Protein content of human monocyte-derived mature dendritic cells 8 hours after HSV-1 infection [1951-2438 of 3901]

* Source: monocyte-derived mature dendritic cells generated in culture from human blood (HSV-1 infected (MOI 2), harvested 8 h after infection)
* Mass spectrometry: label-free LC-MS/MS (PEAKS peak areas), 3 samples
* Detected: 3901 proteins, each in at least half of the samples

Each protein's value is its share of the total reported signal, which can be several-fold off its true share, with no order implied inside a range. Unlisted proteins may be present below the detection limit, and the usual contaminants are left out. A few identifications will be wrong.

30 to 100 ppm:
* receptor protein-tyrosine kinase (A0A0B4J203)
* Active breakpoint cluster region-related protein (ABR)
* Short-chain specific acyl-CoA dehydrogenase, mitochondrial (ACADS)
* Golgi resident protein GCP60 (ACBD3)
* Cytoplasmic aconitate hydratase (ACO1)
* Lysosomal acid phosphatase (ACP2)
* Disintegrin and metalloproteinase domain-containing protein 8 (ADAM8)
* Disintegrin and metalloproteinase domain-containing protein 9 (ADAM9)
* Double-stranded RNA-specific adenosine deaminase (ADAR)
* ADP-ribosylhydrolase ARH3 (ADPRS)
* Mitochondrial inner membrane m-AAA protease component AFG3L2 (AFG3L2)
* N(4)-(beta-N-acetylglucosaminyl)-L-asparaginase (AGA)
* 1-acyl-sn-glycerol-3-phosphate acyltransferase gamma (AGPAT3)
* Protein ELYS (AHCTF1)
* RAC-alpha serine/threonine-protein kinase (AKT1)
* ADP-ribosylation factor GTPase-activating protein 2 (ARFGAP2)
* Brefeldin A-inhibited guanine nucleotide-exchange protein 1 (ARFGEF1)
* Brefeldin A-inhibited guanine nucleotide-exchange protein 2 (ARFGEF2)
* Rho GTPase-activating protein 17 (ARHGAP17)
* Rho GTPase-activating protein 18 (ARHGAP18)
* Rho GTPase-activating protein 30 (ARHGAP30)
* AT-rich interactive domain-containing protein 1B (ARID1B)
* ADP-ribosylation factor-like protein 1 (ARL1)
* Damage-control phosphatase ARMT1 (ARMT1)
* Aspartyl/asparaginyl beta-hydroxylase (ASPH)
* Cysteine protease ATG4B (ATG4B)
* Sodium/potassium-transporting ATPase subunit alpha (ATP1A2)
* Plasma membrane calcium-transporting ATPase 2 (ATP2B2)
* V-type proton ATPase subunit S1 (ATP6AP1)
* Methylglutaconyl-CoA hydratase, mitochondrial (AUH)
* Branched-chain-amino-acid aminotransferase (BCAT2)
* B-cell lymphoma/leukemia 10 (BCL10)
* Mitochondrial chaperone BCS1 (BCS1L)
* Biogenesis of lysosome-related organelles complex 1 subunit 1 (BLOC1S1)
* BLOC-1-related complex subunit 6 (BORCS6)
* Ester hydrolase C11orf54 (C11orf54)
* Essential for reactive oxygen species protein (C17orf62)
* Calumenin (CALU)
* E3 ubiquitin-protein ligase CBL (CBL)
* Chromobox protein homolog 1 (CBX1)
* Coiled-coil domain-containing protein 124 (CCDC124)
* Coiled-coil domain-containing protein 88B (CCDC88B)
* T-lymphocyte activation antigen CD80 (CD80)
* CD99 antigen (CD99)
* Parafibromin (CDC73)
* Cyclin-dependent kinase 2 (CDK2)
* CUG triplet repeat RNA binding protein 1 isoform CRA_c (CELF1)
* Centrosomal protein of 135 kDa (CEP135)
* Coiled-coil-helix-coiled-coil-helix domain-containing protein 2 (CHCHD2)
* Chromodomain-helicase-DNA-binding protein 4 (CHD4)
* Chitinase domain-containing protein 1 (CHID1)
* Charged multivesicular body protein 4a (CHMP4A)
* Charged multivesicular body protein 6 (CHMP6)
* Chromatin target of PRMT1 protein (CHTOP)
* CDGSH iron-sulfur domain-containing protein 1 (CISD1)
* Methylosome subunit pICln (CLNS1A)
* Cytochrome c oxidase assembly factor 6 homolog (COA6)
* Bifunctional coenzyme A synthase (COASY)
* COMM domain-containing protein 6 (COMMD6)
* COMM domain-containing protein 9 (COMMD9)
* Cytokine receptor-like factor 3 (CRLF3)
* Beta/gamma crystallin domain-containing protein 1 (CRYBG1)
* Cleavage stimulation factor subunit 1 (CSTF1)
* CTP synthase 1 (CTPS1)
* Cullin-4A (CUL4A)
* Cytochrome P450 20A1 (CYP20A1)
* Cytohesin-interacting protein (CYTIP)
* Dolichyl-diphosphooligosaccharide--protein glycosyltransferase subunit DAD1 (DAD1)
* Dual adapter for phosphotyrosine and 3-phosphotyrosine and 3-phosphoinositide (DAPP1)
* Aspartate--tRNA ligase, mitochondrial (DARS2)
* Lariat debranching enzyme (DBR1)
* Dynactin subunit 3 (DCTN3)
* ATP-dependent RNA helicase DDX39A (DDX39A)
* DENN domain-containing protein 4B (DENND4B)
* Density-regulated protein (DENR)
* Diacylglycerol kinase alpha (DGKA)
* D-glutamate cyclase, mitochondrial (DGLUCY)
* Putative dehydrogenase/reductase SDR family member 4-like 1 (DHRS4L1)
* Putative pre-mRNA-splicing factor ATP-dependent RNA helicase DHX32 (DHX32)
* Pre-mRNA-splicing factor ATP-dependent RNA helicase PRP16 (DHX38)
* H/ACA ribonucleoprotein complex subunit DKC1 (DKC1)
* DnaJ (Hsp40) homolog subfamily B member 12 isoform CRA_c (DNAJB12)
* DnaJ homolog subfamily C member 8 (DNAJC8)
* Dynamin-1-like protein (DNM1L)
* Dedicator of cytokinesis protein 11 (DOCK11)
* Protein DOP1B (DOP1B)
* D-aminoacyl-tRNA deacylase 1 (DTD1)
* Thymidylate kinase (DTYMK)
* Dynein light chain Tctex-type 3 (DYNLT3)
* Dysferlin (DYSF)
* Interleukin-27 subunit beta (EBI3)
* Translation initiation factor eIF2B subunit epsilon (EIF2B5)
* Echinoderm microtubule associated protein like 3 isoform CRA_e (EML3)
* Endoglin (ENG)
* Epsin-1 (EPN1)
* Endoplasmic reticulum aminopeptidase 2 (ERAP2)
* Endoplasmic reticulum lectin 1 (ERLEC1)
* Protein FAM136A (FAM136A)
* Protein FAM210A (FAM210A)
* Protein FAM3C (FAM3C)
* Four and a half LIM domains protein 1 (FHL1)
* Pre-mRNA 3'-end-processing factor FIP1 (FIP1L1)
* Fragile X mental retardation syndrome-related protein 1 (FXR1)
* GRB2-associated-binding protein 2 (GAB2)
* Polypeptide N-acetylgalactosaminyltransferase 2 (GALNT2)
* H/ACA ribonucleoprotein complex subunit 1 (GAR1)
* Lysosomal acid glucosylceramidase (GBA1)
* Guanylate-binding protein 2 (GBP2)
* Glutamate--cysteine ligase regulatory subunit (GCLM)
* ADP-ribosylation factor-binding protein GGA2 (GGA2)
* Envelope glycoprotein I (gI) from Human herpesvirus 1
* GTPase IMAP family member 1 (GIMAP1)
* Glutaredoxin-related protein 5, mitochondrial (GLRX5)
* Glycolipid transfer protein (GLTP)
* Putative oxidoreductase GLYR1 (GLYR1)
* Guanine nucleotide-binding protein subunit gamma (GNG2)
* Golgin subfamily A member 3 (GOLGA3)
* Glycerol-3-phosphate dehydrogenase 1-like protein (GPD1L)
* G-protein coupled receptor 183 (GPR183)
* Alanine aminotransferase 1 (GPT)
* Beta-adrenergic receptor kinase 1 (GRK2)
* 3-hydroxyanthranilate 3,4-dioxygenase (HAAO)
* Very-long-chain (3R)-3-hydroxyacyl-CoA dehydratase 3 (HACD3)
* Holocytochrome c-type synthase (HCCS)
* Histone deacetylase 1 (HDAC1)
* Hepatoma-derived growth factor-related protein 2 (HDGFL2)
* Haloacid dehalogenase-like hydrolase domain-containing 5 (HDHD5)
* Heme-binding protein 1 (HEBP1)
* E3 ubiquitin-protein ligase HECTD1 (HECTD1)
* E3 ubiquitin-protein ligase HECTD3 (HECTD3)
* Probable E3 ubiquitin-protein ligase HERC4 (HERC4)
* Hepatocyte growth factor-regulated tyrosine kinase substrate (HGS)
* Huntingtin-interacting protein 1 (HIP1)
* Hexokinase-1 (HK1)
* HLA class I histocompatibility antigen, alpha chain E (HLA-E)
* Homer protein homolog 2 (HOMER2)
* Heterochromatin protein 1-binding protein 3 (HP1BP3)
* HCLS1-binding protein 3 (HS1BP3)
* 3-keto-steroid reductase/17-beta-hydroxysteroid dehydrogenase 7 (HSD17B7)
* Gamma-interferon-inducible protein 16 (IFI16)
* Insulin-like growth factor 2 mRNA-binding protein 2 (IGF2BP2)
* Inhibitor of nuclear factor kappa-B kinase subunit beta (IKBKB)
* MICOS complex subunit MIC60 (IMMT)
* Importin-9 (IPO9)
* Immunity-related GTPase family Q protein (IRGQ)
* Iron-sulfur cluster assembly enzyme ISCU (ISCU)
* Inositol-3-phosphate synthase 1 (ISYNA1)
* Inositol 1,4,5-trisphosphate-gated calcium channel ITPR1 (ITPR1)
* Isovaleryl-CoA dehydrogenase mitochondrial (IVD)
* Lysine-specific demethylase 3B (KDM3B)
* Uncharacterized protein KIAA0513 (KIAA0513)
* Uncharacterized protein KIAA0930 (KIAA0930)
* KIF-binding protein (KIFBP)
* Kynurenine 3-monooxygenase (KMO)
* Importin subunit alpha-1 (KPNA2)
* Importin subunit alpha-4 (KPNA3)
* GTPase KRas (KRAS)
* Endoribonuclease LACTB2 (LACTB2)
* Glutathione S-transferase LANCL1 (LANCL1)
* La-related protein 1 (LARP1)
* LEM domain-containing protein 2 (LEMD2)
* Legumain (LGMN)
* Phospholysine phosphohistidine inorganic pyrophosphate phosphatase (LHPP)
* LIM domain and actin-binding protein 1 (LIMA1)
* Lysosomal acid lipase/cholesteryl ester hydrolase (LIPA)
* Prelamin-A/C (LMNA)
* Lysophospholipid acyltransferase 5 (LPCAT3)
* Leucine-rich repeat and calponin homology domain-containing protein 4 (LRCH4)
* Cisplatin resistance-associated overexpressed protein isoform CRA_b (LUC7L3)
* Latexin (LXN)
* Ly6/PLAUR domain-containing protein 3 (LYPD3)
* Lysosomal-trafficking regulator (LYST)
* Lysozyme C (LYZ)
* Mitogen-activated protein kinase 13 (MAPK13)
* Methylcrotonoyl-CoA carboxylase subunit alpha, mitochondrial (MCCC1)
* Methylcrotonoyl-CoA carboxylase beta chain, mitochondrial (MCCC2)
* Multiple coagulation factor deficiency protein 2 (MCFD2)
* Mini-chromosome maintenance complex-binding protein (MCMBP)
* Migration and invasion enhancer 1 (MIEN1)
* ER membrane protein complex subunit 5 (MMGT1)
* Mitochondrial pyruvate carrier (MPC2)
* Large ribosomal subunit protein mL39 (MRPL39)
* Large ribosomal subunit protein mL46 (MRPL46)
* Phosphatidylinositol-3,5-bisphosphate 3-phosphatase MTMR6 (MTMR6)
* Exosome RNA helicase MTR4 (MTREX)
* MYG1 exonuclease (MYG1)
* NEDD4-binding protein 1 (N4BP1)
* N-alpha-acetyltransferase 50 (NAA50)
* Nuclear cap-binding protein subunit 2 (NCBP2)
* Putative neutrophil cytosol factor 1C (NCF1C)
* Neutrophil cytosol factor 4 (NCF4)
* Protein NDRG3 (NDRG3)
* NADH dehydrogenase [ubiquinone] 1 alpha subcomplex subunit 13 (NDUFA13)
* NADH dehydrogenase [ubiquinone] 1 alpha subcomplex subunit 2 (NDUFA2)
* NADH dehydrogenase [ubiquinone] 1 alpha subcomplex subunit 7 (NDUFA7)
* NADH dehydrogenase [ubiquinone] 1 beta subcomplex subunit 11, mitochondrial (NDUFB11)
* NADH dehydrogenase [ubiquinone] 1 beta subcomplex subunit 3 (NDUFB3)
* NADH dehydrogenase [ubiquinone] 1 beta subcomplex subunit 4 (NDUFB4)
* NADH dehydrogenase [ubiquinone] 1 beta subcomplex subunit 8, mitochondrial (NDUFB8)
* NADH dehydrogenase [ubiquinone] iron-sulfur protein 4, mitochondrial (NDUFS4)
* NADH dehydrogenase [ubiquinone] iron-sulfur protein 6, mitochondrial (NDUFS6)
* Neurofilament heavy polypeptide (NEFH)
* Serine/threonine-protein kinase Nek6 (NEK6)
* Deaminated glutathione amidase (NIT1)
* NLR family CARD domain-containing protein 4 (NLRC4)
* Probable aminopeptidase NPEPL1 (NPEPL1)
* NAD(P)H dehydrogenase [quinone] 1 (NQO1)
* GTPase NRas (NRAS)
* Nuclear mitotic apparatus protein 1 (NUMA1)
* Nuclear pore membrane glycoprotein 210 (NUP210)
* Nuclear pore complex protein Nup214 (NUP214)
* OCIA domain-containing protein 1 (OCIAD1)
* Deubiquitinase OTUD6B (OTUD6B)
* Esterase OVCA2 (OVCA2)
* Polyadenylate-binding protein-interacting protein 1 (PAIP1)
* Bifunctional 3'-phosphoadenosine 5'-phosphosulfate synthase 1 (PAPSS1)
* Pre-B-cell leukemia transcription factor-interacting protein 1 (PBXIP1)
* Pericentriolar material 1 protein (PCM1)
* Proliferating cell nuclear antigen (PCNA)
* Prenylcysteine oxidase 1 (PCYOX1)
* Ethanolamine-phosphate cytidylyltransferase (PCYT2)
* Programmed cell death 1 ligand 2 (PDCD1LG2)
* Programmed cell death protein 4 (PDCD4)
* Retinal rod rhodopsin-sensitive cGMP 3',5'-cyclic phosphodiesterase subunit delta (PDE6D)
* Sister chromatid cohesion protein PDS5 homolog B (PDS5B)
* Peroxisomal membrane protein PEX14 (PEX14)
* Phosphoribosylformylglycinamidine synthase (PFAS)
* ATP-dependent 6-phosphofructokinase, muscle type (PFKM)
* Phosphoacetylglucosamine mutase (PGM3)
* PHD finger-like domain-containing protein 5A (PHF5A)
* Phosphatidylinositol 4,5-bisphosphate 3-kinase catalytic subunit alpha isoform (PIK3CA)
* Pirin (PIR)
* Membrane-associated phosphatidylinositol transfer protein 1 (PITPNM1)
* Putative phospholipase B-like 2 (PLBD2)
* Pinin (PNN)
* Polymerase delta-interacting protein 3 (POLDIP3)
* Serum paraoxonase/arylesterase 2 (PON2)
* Peptidyl-prolyl cis-trans isomerase-like 1 (PPIL1)
* Protein phosphatase 1 regulatory subunit 21 (PPP1R21)
* Serine/threonine-protein phosphatase 2A 55 kDa regulatory subunit B alpha isoform (PPP2R2A)
* Serine/threonine-protein phosphatase 2A 56 kDa regulatory subunit delta isoform (PPP2R5D)
* Serine/threonine-protein phosphatase 2A 56 kDa regulatory subunit epsilon isoform (PPP2R5E)
* Serine/threonine-protein phosphatase 2B catalytic subunit beta isoform (PPP3CB)
* Serine/threonine-protein phosphatase 4 catalytic subunit (PPP4C)
* Serine/threonine-protein phosphatase 6 regulatory subunit 3 (PPP6R3)
* 5'-AMP-activated protein kinase catalytic subunit alpha-1 (PRKAA1)
* Protein kinase C alpha type (PRKCA)
* Interferon-inducible double-stranded RNA-dependent protein kinase activator A (PRKRA)
* Protein arginine N-methyltransferase 5 (PRMT5)
* U4/U6 small nuclear ribonucleoprotein Prp3 (PRPF3)
* U4/U6 small nuclear ribonucleoprotein Prp31 (PRPF31)
* Ribose-phosphate pyrophosphokinase 1 (PRPS1)
* Phosphoribosyl pyrophosphate synthase-associated protein 2 (PRPSAP2)
* Protein PRRC2C (PRRC2C)
* Proteasome subunit beta type-5 (PSMB5)
* Proline-serine-threonine phosphatase-interacting protein 2 (PSTPIP2)
* Prostaglandin reductase 1 (PTGR1)
* Tyrosine-protein phosphatase non-receptor type (PTPN2)
* Tyrosine-protein phosphatase non-receptor type 23 (PTPN23)
* Tyrosine-protein phosphatase non-receptor type 7 (PTPN7)
* Poly(U)-binding-splicing factor PUF60 (PUF60)
* Transcriptional regulator protein Pur-beta (PURB)
* Paxillin (PXN)
* KH domain-containing RNA-binding protein QKI (QKI)
* Ras-related protein Rab-12 (RAB12)
* Ras-related protein Rab-27A (RAB27A)
* Ras-related protein Rab-34 (RAB34)
* Ras-related protein Rab-35 (RAB35)
* Rab-like protein 6 (RABL6)
* DNA repair protein RAD50 (RAD50)
* mRNA export factor (RAE1)
* Ran-binding protein 3 (RANBP3)
* Ras-related protein Rap-2a (RAP2A)
* Ribonucleoprotein PTB-binding 1 (RAVER1)
* RNA-binding protein 12 (RBM12)
* RNA-binding protein 4 (RBM4)
* Regulator of chromosome condensation (RCC1)
* Reticulocalbin-2 (RCN2)
* Protein RER1 (RER1)
* Reticulophagy regulator 3 (RETREG3)
* Ras and Rab interactor 3 (RIN3)
* Receptor-interacting serine/threonine-protein kinase 1 (RIPK1)
* Regulator of microtubule dynamics protein 1 (RMDN1)
* E3 ubiquitin-protein ligase RNF114 (RNF114)
* Rho-associated protein kinase 2 (ROCK2)
* Ribulose-phosphate 3-epimerase (RPE)
* 60S ribosomal protein L26 (RPL26)
* Large ribosomal subunit protein eL31 (RPL31)
* Ras-related protein R-Ras (RRAS)
* Ribosomal L1 domain-containing protein 1 (RSL1D1)
* Reticulon-1 (RTN1)
* Reticulon (RTN4)
* Small COPII coat GTPase SAR1B (SAR1B)
* Secretory carrier-associated membrane protein 4 (SCAMP4)
* Scinderin (SCIN)
* Secernin-2 (SCRN2)
* Syntenin-1 (SDCBP)
* Serine dehydratase-like (SDSL)
* Protein transport protein Sec16A (SEC16A)
* Protein transport protein Sec24A (SEC24A)
* Protein transport protein Sec24B (SEC24B)
* Semaphorin-4A (SEMA4A)
* Actin-histidine N-methyltransferase (SETD3)
* Sialic acid-binding Ig-like lectin 9 (SIGLEC9)
* Signal-induced proliferation-associated 1-like protein 1 (SIPA1L1)
* Electrogenic aspartate/glutamate antiporter SLC25A13, mitochondrial (SLC25A13)
* Solute carrier family 25 member 35 (SLC25A35)
* Zinc transporter 7 (SLC30A7)
* Solute carrier family 66 member 3 (SLC66A3)
* SWI/SNF-related matrix-associated actin-dependent regulator of chromatin subfamily A member 5 (SMARCA5)
* SWI/SNF-related matrix-associated actin-dependent regulator of chromatin subfamily D member 2 (SMARCD2)
* Structural maintenance of chromosomes protein 1A (SMC1A)
* Vacuolar-sorting protein SNF8 (SNF8)
* Sorting nexin-4 (SNX4)
* Sorbitol dehydrogenase (SORD)
* Spartin (SPART)
* Cytospin-B (SPECC1)
* Spermidine synthase (SRM)
* Serine/arginine repetitive matrix protein 1 (SRRM1)
* Serine/arginine-rich splicing factor 9 (SRSF9)
* Signal transducing adapter molecule 1 (STAM)
* Signal transducer and activator of transcription 5B (STAT5B)
* Striatin (STRN)
* Syntaxin-5 (STX5)
* Syntaxin-8 (STX8)
* Sulfotransferase 1A3 (SULT1A3)
* Synapse-associated protein 1 (SYAP1)
* Synaptopodin (SYNPO)
* Transforming acidic coiled-coil-containing protein 3 (TACC3)
* Translational activator of cytochrome c oxidase 1 (TACO1)
* TRAF family member-associated NF-kappa-B activator (TANK)
* TBC1 domain family member 10A (TBC1D10A)
* TBC1 domain family member 2A (TBC1D2)
* Transcription elongation factor A protein 1 (TCEA1)
* Tudor domain-containing protein 7 (TDRD7)
* Testis-expressed protein 264 (TEX264)
* Nucleolysin TIA-1 isoform p40 (TIA1)
* Mitochondrial import inner membrane translocase subunit Tim9 (TIMM9)
* TIP41-like protein (TIPRL)
* Transmembrane emp24 domain-containing protein 1 (TMED1)
* Transmembrane emp24 domain-containing protein 4 (TMED4)
* TATA element modulatory factor (TMF1)
* Thymosin beta-4 (TMSB4X)
* TNFAIP3-interacting protein 1 (TNIP1)
* 182 kDa tankyrase-1-binding protein (TNKS1BP1)
* Torsin-1A (TOR1A)
* Tumor protein p53-inducible protein 11 (TP53I11)
* Trafficking protein particle complex subunit 11 (TRAPPC11)
* E3 ubiquitin-protein ligase TRIM21 (TRIM21)
* TSC22 domain family protein 4 (TSC22D4)
* Twinfilin-1 (TWF1)
* Alpha-taxilin (TXLNA)
* U2 snRNP-associated SURP motif-containing protein (U2SURP)
* Ubiquitin-like modifier-activating enzyme 5 (UBA5)
* NEDD8-conjugating enzyme UBE2F (UBE2F)
* Ubiquitin-conjugating enzyme E2 G2 (UBE2G2)
* Ubiquitin domain-containing protein UBFD1 (UBFD1)
* Nucleolar transcription factor 1 (UBTF)
* UBX domain-containing protein 1 (UBXN1)
* DNA primase (UL52) from Human herpesvirus 1
* Uridine 5'-monophosphate synthase (UMPS)
* Cytochrome b-c1 complex subunit 8 (UQCRQ)
* U4/U6.U5 tri-snRNP-associated protein 2 (USP39)
* Proto-oncogene vav (VAV1)
* Vitamin K epoxide reductase complex subunit 1-like protein 1 (VKORC1L1)
* Vacuolar protein sorting-associated protein 26B (VPS26B)
* Vacuolar protein sorting-associated protein 26C (VPS26C)
* Vacuolar protein sorting-associated protein 33B (VPS33B)
* Vacuolar protein-sorting-associated protein 36 (VPS36)
* Vesicle transport through interaction with t-SNAREs homolog 1B (VTI1B)
* WD repeat-containing protein 11 (WDR11)
* WD repeat-containing protein 37 (WDR37)
* Methylosome protein WDR77 (WDR77)
* Wolframin (WFS1)
* Serine/threonine-protein kinase WNK1 (WNK1)
* Y-box-binding protein 3 (YBX3)
* Zinc finger protein ZPR1 (ZPR1)

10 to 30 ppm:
* ATP-binding cassette sub-family B member 10, mitochondrial (ABCB10)
* Monoacylglycerol lipase ABHD6 (ABHD6)
* Acyl-CoA-binding domain-containing protein 5 (ACBD5)
* Serine/threonine-protein kinase receptor (ACVRL1)
* Arf-GAP with GTPase, ANK repeat and PH domain-containing protein 3 (AGAP3)
* Chitobiosyldiphosphodolichol beta-mannosyltransferase (ALG1)
* Rho GTPase-activating protein 4 (ARHGAP4)
* Argininosuccinate lyase (ASL)
* Atlastin-2 (ATL2)
* BRISC and BRCA1-A complex member 1 (BABAM1)
* 2-oxoisovalerate dehydrogenase subunit beta, mitochondrial (BCKDHB)
* Myc box-dependent-interacting protein 1 (BIN1)
* BORCS7-ASMT readthrough (NMD candidate) (BORCS7-ASMT)
* Tyrosine-protein kinase BTK (BTK)
* Complement C3 (C3)
* Calcium/calmodulin-dependent protein kinase type 1 (CAMK1)
* Chromobox protein homolog 5 (CBX5)
* Coiled-coil domain-containing protein 93 (CCDC93)
* CD209 antigen (CD209)
* CD83 antigen (CD83)
* Phosphatidate cytidylyltransferase 2 (CDS2)
* Centrosomal protein of 170 kDa (CEP170)
* Chloride intracellular channel protein 6 (CLIC6)
* N-acylneuraminate cytidylyltransferase (CMAS)
* Collectin-12 (COLEC12)
* Copine-2 (CPNE2)
* Cleavage and polyadenylation specificity factor subunit 1 (CPSF1)
* Cleavage and polyadenylation specificity factor subunit 7 (CPSF7)
* DnaJ homolog subfamily C member 5 (DNAJC5)
* Cytoplasmic dynein 1 light intermediate chain 2 (DYNC1LI2)
* ELMO domain-containing protein 2 (ELMOD2)
* ER membrane protein complex subunit 2 (EMC2)
* Mitochondrial enolase superfamily member 1 (ENOSF1)
* Band 4.1-like protein 3 (EPB41L3)
* Fumarylacetoacetase (FAH)
* Protein FAM107B (FAM107B)
* rRNA 2'-O-methyltransferase fibrillarin (FBL)
* IgG receptor FcRn large subunit p51 (FCGRT)
* Protein furry homolog-like (FRYL)
* Polypeptide N-acetylgalactosaminyltransferase 1 (GALNT1)
* Polypeptide N-acetylgalactosaminyltransferase 12 (GALNT12)
* Envelope glycoprotein K (gK) from Human herpesvirus 1
* GMP synthase [glutamine-hydrolyzing] (GMPS)
* Guanine nucleotide-binding protein-like 1 (GNL1)
* Golgin subfamily B member 1 (GOLGB1)
* Glycogen synthase kinase-3 alpha (GSK3A)
* General transcription factor II-I (GTF2I)
* RING-type E3 ubiquitin transferase (H0Y626)
* HEAT repeat-containing protein 5B (HEATR5B)
* Protein Hook homolog 3 (HOOK3)
* Intraflagellar transport protein 25 homolog (IFT25)
* Immunoglobulin superfamily member 8 (IGSF8)
* Intersectin-2 (ITSN2)
* LSM8 homolog U6 small nuclear RNA associated (S. cerevisiae) isoform CRA_a (LSM8)
* Leucine zipper protein 1 (LUZP1)
* Microtubule-associated protein 4 (MAP4)
* MAP kinase-activated protein kinase 2 (MAPKAPK2)
* Calcium uniporter protein mitochondrial (MCU)
* Alpha-1,3-mannosyl-glycoprotein 2-beta-N-acetylglucosaminyltransferase (MGAT1)
* Protein MIX23 (MIX23)
* MMS19 nucleotide excision repair protein homolog (MMS19)
* Large ribosomal subunit protein mL49 (MRPL49)
* Small ribosomal subunit protein mS35 (MRPS35)
* Ribosome-recycling factor, mitochondrial (MRRF)
* Nucleosome assembly protein 1-like 4 (NAP1L4)
* Neudesin (NENF)
* NFU1 iron-sulfur cluster scaffold homolog, mitochondrial (NFU1)
* Nucleobindin 2 isoform CRA_b (NUCB2)
* Platelet-activating factor acetylhydrolase IB subunit alpha1 (PAFAH1B3)
* Protein PAXX (PAXX)
* Phospholipid scramblase (PLSCR1)
* DNA-directed RNA polymerase II subunit RPB1 (POLR2A)
* DNA-directed RNA polymerase II subunit RPB3 (POLR2C)
* Serine/threonine-protein phosphatase 2A 56 kDa regulatory subunit gamma isoform (PPP2R5C)
* Pre-mRNA-processing factor 6 (PRPF6)
* 26S proteasome non-ATPase regulatory subunit 7 (PSMD7)
* Proteasome assembly chaperone 1 (PSMG1)
* Tyrosine-protein phosphatase non-receptor type 9 (PTPN9)
* Transcriptional regulator QRICH1 (QRICH1)
* Ras-related protein Rab-4A (RAB4A)
* Ras-related protein Rab-6C (RAB6C)
* Rab GTPase-binding effector protein 2 (RABEP2)
* Rab GTPase-activating protein 1 (RABGAP1)
* Ras association domain-containing protein 4 (RASSF4)
* Scaffold attachment factor B1 (SAFB)
* Secretory carrier-associated membrane protein 1 (SCAMP1)
* L-serine dehydratase/L-threonine deaminase (SDS)
* Nucleoporin SEH1 (SEH1L)
* SH2B adapter protein 3 (SH2B3)
* Sodium-dependent multivitamin transporter (SLC5A6)
* SWI/SNF-related matrix-associated actin-dependent regulator of chromatin subfamily B member 1 (SMARCB1)
* SWI/SNF-related matrix-associated actin-dependent regulator of chromatin subfamily E member 1 (SMARCE1)
* Spectrin beta chain, erythrocytic (SPTB)
* Serglycin (SRGN)
* Transcription elongation factor SPT5 (SUPT5H)
* Symplekin (SYMPK)
* Rho guanine nucleotide exchange factor TIAM1 (TIAM1)
* Mitochondrial import inner membrane translocase subunit TIM50 (TIMM50)
* Complex I assembly factor TIMMDC1, mitochondrial (TIMMDC1)
* DNA topoisomerase 2 (TOP2B)
* Ubiquitin-conjugating enzyme E2 R2 (UBE2R2)
* Ubiquitin-protein ligase E3A (UBE3A)
* UBX domain-containing protein 4 (UBXN4)
* Cytoplasmic envelopment protein 2 (UL16) from Human herpesvirus 1
* Protein unc-45 homolog A (UNC45A)
* Ubiquitin carboxyl-terminal hydrolase 47 (USP47)
* Vacuolar protein-sorting-associated protein 25 (VPS25)
* von Willebrand factor A domain-containing protein 5A (VWA5A)
* WD repeat-containing protein 82 (WDR82)
* Protein YIPF5 (YIPF5)
* Zinc finger CCCH domain-containing protein 4 (ZC3H4)